Mus musculus Ercc4 DNA repair endonuclease XPF

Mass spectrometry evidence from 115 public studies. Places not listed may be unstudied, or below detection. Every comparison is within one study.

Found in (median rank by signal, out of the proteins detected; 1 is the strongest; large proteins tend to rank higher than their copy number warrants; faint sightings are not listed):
femur: no. 240 of 6200 (1 study)
naive CD4+ T cells: no. 1000 of 4200 (2 studies, 760 to 1300)
activated CD4+ T cells: no. 1100 of 4600 (2 studies, 840 to 1400)
pluripotent stem cells: no. 2100 of 7000 (1 study)
Th2 cells: no. 2400 of 7200 (2 studies, 2100 to 2700)
B cells: no. 2500 of 6800 (2 studies, 2200 to 2800)
B16-F10 cells: no. 2800 of 7400 (1 study)
cortical neurons: no. 3100 of 8600 (1 study)
spleen B cells: no. 2600 of 5900 (2 studies, 2600 to 2700)
lymph node T cells: no. 2900 of 7000 (1 study)
round spermatids: no. 2900 of 7000 (1 study)
glomeruli: no. 3400 of 9700 (1 study)
microglia: no. 3200 of 7200 (2 studies, 2800 to 3600)
marginal zone B cells: no. 2700 of 4900 (1 study)
forebrain excitatory neurons: no. 2700 of 4700 (1 study)
splenic marginal zone B cells: no. 2700 of 4900 (1 study)
spinal cord macrophages: no. 3800 of 8400 (1 study)
IMG microglial cells: no. 3800 of 8100 (1 study)
lung: no. 3800 of 7900 (3 studies, 3600 to 5900)
NIH-3T3 cells: no. 3500 of 6800 (1 study)
embryonic stem cells: no. 3600 of 7200 (7 studies, 3300 to 4700)
brain: no. 3700 of 7400 (9 studies, middle half 2500 to 4300)
activated B cells: no. 3800 of 7800 (2 studies, 3500 to 4100)
CD4+ T cells: no. 3700 of 7200 (4 studies, 3300 to 4100)
activated splenocytes: no. 3100 of 5000 (1 study)
E0771 cells: no. 3400 of 6000 (1 study)
striatum: no. 3700 of 7000 (2 studies, 3300 to 4100)
thymus: no. 4000 of 8000 (1 study)
bone marrow-derived macrophages: no. 4000 of 7800 (3 studies, 3700 to 5400)
AML cells: no. 3400 of 5600 (1 study)
preMegE bone marrow progenitors: no. 3000 of 4200 (1 study)
retina: no. 3900 of 7300 (3 studies, 2300 to 4200)
cytotoxic T cells: no. 3800 of 6800 (3 studies, 3800 to 4100)
cerebral cortex: no. 4000 of 7600 (2 studies, 4000 to 4100)
MIN6 cells: no. 4200 of 8300 (1 study)
fibroblasts: no. 4100 of 7900 (1 study)
preosteoclasts: no. 3500 of 5600 (1 study)
podocytes: no. 4100 of 7400 (1 study)
natural killer cells: no. 3200 of 4600 (1 study)
spinal cord: no. 4000 of 6900 (1 study)
blood progenitor cells: no. 4400 of 8300 (1 study)
Hepa 1-6 cells: no. 4300 of 7800 (1 study)
Ba/F3 cells: no. 3500 of 5300 (2 studies, 3400 to 3700)
spinal cord neural stem cells: no. 3600 of 5400 (1 study)
ML-1 cells: no. 4100 of 7000 (1 study)
T cells: no. 4000 of 6800 (2 studies, 3300 to 4700)
spleen: no. 4500 of 8100 (5 studies, 2300 to 5200)
subcutaneous adipose tissue: no. 4800 of 8700 (1 study)
visceral adipose tissue: no. 4800 of 8700 (1 study)
CD8+ T cells: no. 4400 of 7100 (7 studies, 2700 to 5000)
diaphragm: no. 4100 of 6100 (1 study)
testis: no. 5100 of 9500 (2 studies, 4800 to 5500)
kidney glomerulus: no. 4900 of 8800 (1 study)
colon: no. 5200 of 9400 (2 studies, 5100 to 5300)
anterior presomitic mesoderm: no. 4700 of 7500 (1 study)
MutuDC cells: no. 4400 of 6400 (1 study)
γδT17 cells: no. 4200 of 6100 (1 study)
posterior presomitic mesoderm: no. 4700 of 7400 (1 study)
primary neurons: no. 5200 of 9200 (1 study)
MH22a cells: no. 4400 of 6300 (1 study)
somites: no. 4800 of 7500 (1 study)
immortalized bone marrow-derived macrophages: no. 4400 of 6300 (1 study)
thalamus: no. 5200 of 8800 (1 study)
bone marrow: no. 4800 of 7600 (2 studies, 3900 to 5800)
brown adipose tissue: no. 5000 of 7900 (1 study)
gonadal white adipocytes: no. 4900 of 7600 (1 study)
embryo head: no. 4900 of 7400 (1 study)
kidney: no. 5500 of 9200 (2 studies, 5400 to 5600)
spinal cord stem cell cultures: no. 5000 of 7700 (1 study)
embryonic fibroblasts: no. 5400 of 8500 (4 studies, 2000 to 6000)
hepatoma cells: no. 5500 of 8600 (1 study)
BV-2 cells: no. 5600 of 8100 (1 study)

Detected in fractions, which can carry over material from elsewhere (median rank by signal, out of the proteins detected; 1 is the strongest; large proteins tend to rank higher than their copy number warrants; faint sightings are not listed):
bone marrow, membranes: no. 1300 of 8500 (1 study)
embryonic stem cells, chromatin: no. 1300 of 7900 (1 study)
pluripotent stem cells, chromatin: no. 1100 of 5600 (1 study)

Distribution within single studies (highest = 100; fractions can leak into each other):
microglia 100, cultured microglia 26, BV-2 cells 22

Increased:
2i + LIF medium vs serum + LIF medium, in chromatin purified by SPACE from 46C mouse embryonic stem cells: 3.2x (n=2)
2i + LIF medium vs serum + LIF medium, in 46C mouse embryonic stem cells: 1.7x (n=2)
Lsd1 knockout vs wild type, in mouse CCE embryonic stem cells: 1.5x (n=4)
ischemia-reperfusion injury vs sham, both on control diet, in kidney of male mice: 1.7x (n=3)
P0 vs E17, in neocortex lysate of CD-1 mice: 1.7x (n=3)
early pachytene vs zygotene spermatocytes, in sorted male germ cells from mouse testis: 4.6x (n=3)

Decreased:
smooth muscle Srf knockout vs Cre-negative control, in whole aorta of Srf-floxed mice treated with tamoxifen: 1.9x (n=6)
LPS + IL-4 stimulation vs naive, in primary B cells from mouse lymph nodes, activated in culture: 2.2x (n=3)
activated vs naive, in primary B cells from mouse lymph nodes: 2.7x (n=3)
LPS and IL-4 (24 h) vs naive, in CD19+ B cells sorted from lymph nodes of adult C57BL/6 mice: 1.9x (n=3)
anti-CD40 (40 h) vs naive, in B cells purified from lymph nodes of adult C57BL/6 mice: 1.6x (n=3)
anti-CD40 + IL-4 (40 h) vs naive, in B cells purified from lymph nodes of adult C57BL/6 mice: 2.3x (n=3)
anti-IgM (40 h) vs naive, in B cells purified from lymph nodes of adult C57BL/6 mice: 2.4x (n=3)
anti-IgM + anti-CD40 (40 h) vs naive, in B cells purified from lymph nodes of adult C57BL/6 mice: 2.3x (n=3); this study has 2 more such comparisons
Compound 27 Elovl1 inhibitor (5 days) vs vehicle, in cytoplasmic fraction of bone marrow cells from INR leukemic mice co-cultured with bone marrow endothelial cells: 1.6x (n=3)
CYLD-deficient vs wild-type, day 3 of reprogramming, in mouse embryonic fibroblasts and early iPSC colonies during reprogramming with Yamanaka factors: 1.5x (n=3)
CYLD-deficient vs wild-type, day 4 of reprogramming, in mouse embryonic fibroblasts and early iPSC colonies during reprogramming with Yamanaka factors: 1.6x (n=3)
serum/LIF steady state vs 2iL ground state, in mouse E14Tg2a embryonic stem cells: 2.9x (n=3)
2iL to serum/LIF for 3 days vs 2iL, in mouse E14Tg2a embryonic stem cells: 1.8x (n=3)
2iL to serum/LIF for 7 days vs 2iL, in mouse E14Tg2a embryonic stem cells: 2.8x (n=3)
wild-type LSD1 rescue vs Lsd1 knockout, in mouse CCE embryonic stem cells: 1.5x (n=4)
catalytic-mutant LSD1 (A540E/K662A) rescue vs Lsd1 knockout, in mouse CCE embryonic stem cells: 1.4x (n=4)
IL-4 and IL-33 vs untreated, in cultured primary mouse mast cells: 1.6x (n=4)
IgE, IL-4 and IL-33 vs untreated, in cultured primary mouse mast cells: 1.6x (n=4)
zygotene vs leptotene spermatocytes, in sorted male germ cells from mouse testis: 3.4x (n=3)

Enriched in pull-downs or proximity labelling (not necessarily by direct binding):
HOXA5 pull-down vs IgG control, in chromatin immunoprecipitates from formaldehyde-crosslinked lung of C57BL/6N mice: quantified only in HOXA5 (n=4)

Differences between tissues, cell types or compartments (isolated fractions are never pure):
kidney vs liver, ZT10, in Mus musculus nuclear extract: 2.2x higher (n=3)
liver vs brain, in Mus musculus: 1.6x lower (n=2)
nucleus vs cytosol, in mouse neural stem cells: 1.7x lower (n=4)

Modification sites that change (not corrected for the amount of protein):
S363 phosphorylation (Q9QZD4): chronic insulin vs untreated, both insulin-stimulated, in mouse 3T3-L1 adipocytes differentiated in culture: 2.1x lower (n=4)
S363 phosphorylation (Q9QZD4): dexamethasone vs untreated, both insulin-stimulated, in mouse 3T3-L1 adipocytes differentiated in culture: 1.6x lower (n=4)
S363 phosphorylation (Q9QZD4): dexamethasone vs untreated, both unstimulated, in mouse 3T3-L1 adipocytes differentiated in culture: 1.9x lower (n=4)
S520 phosphorylation (Q9QZD4): dexamethasone vs untreated, both insulin-stimulated, in mouse 3T3-L1 adipocytes differentiated in culture: 3.9x lower (n=4)
S520 phosphorylation (Q9QZD4): MEK inhibitor vs DMSO, in mouse Ba/F3 pro-B cells expressing JAK2 V617F: quantified only in MEK inhibitor (n=4)
S522 phosphorylation (Q9QZD4): ruxolitinib and EPO vs EPO alone, wild-type JAK2, in mouse Ba/F3 pro-B cells expressing JAK2: 1.8x lower (n=4)
T519 phosphorylation (Q9QZD4): dexamethasone vs untreated, both insulin-stimulated, in mouse 3T3-L1 adipocytes differentiated in culture: 3.9x lower (n=4)